Title: SAOUHSC_02556 Acyl-CoA dehydrogenase in Staphylococcus aureus [Q2FVW7]

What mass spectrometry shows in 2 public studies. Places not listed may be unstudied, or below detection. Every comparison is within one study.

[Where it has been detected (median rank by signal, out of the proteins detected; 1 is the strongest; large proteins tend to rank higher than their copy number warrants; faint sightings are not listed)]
- cultured cells | #960 of 1500 (2 studies, 790 to 1100)

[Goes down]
- ciprofloxacin-resistant Staphylococcus aureus (strain NCTC 8325 background); A549 cell infection environment vs TSB medium: 1.7-fold (n=3)
- ciprofloxacin-sensitive Staphylococcus aureus (strain NCTC 8325 background); A549 cell infection environment vs TSB medium: 1.5-fold (n=3)